Mx2 Interferon-induced GTP-binding protein Mx2 in Rattus norvegicus [P18589]

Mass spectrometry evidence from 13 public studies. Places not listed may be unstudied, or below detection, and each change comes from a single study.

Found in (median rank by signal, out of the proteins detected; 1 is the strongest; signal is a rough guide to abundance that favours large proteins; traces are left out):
  cultured neuronal cells: rank 1100 of 6300 (1 study)
  cardiomyocytes: rank 1200 of 5500 (1 study)
  cerebral cortex: rank 1300 of 3900 (1 study)
  neurointermediate lobe of pituitary: rank 2100 of 7000 (1 study)
  heart: rank 2600 of 4600 (1 study)
  heart left ventricle: rank 2500 of 3900 (1 study)
  right ventricle: rank 3700 of 5300 (1 study)
  left ventricle: rank 3700 of 5400 (1 study)

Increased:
  NHE6 knockout vs wild type, in hippocampus of 8.5-month-old male rats: 1.6-fold (n=7)
  Tbx18 transduction vs GFP transduction, in neonatal rat ventricular myocytes in culture: 6.4-fold (n=5)
  ATG5 knockout vs wild type, in rat PC12 cells (total cell lysate): quantified only in ATG5 KO (n=3)

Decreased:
  spontaneously hypertensive vs normotensive Wistar Kyoto rats at 30 weeks, in cerebral arteries of spontaneously hypertensive rats vs cerebral arteries of Wistar Kyoto rats: 1.9-fold (n=4)
  doxorubicin vs saline, in hearts of young Sprague-Dawley rats, males and females pooled: 5.5-fold (n=6)
  ZSF1 obese HFpEF vs WKY control, in liver of rats: 4.9-fold (n=5)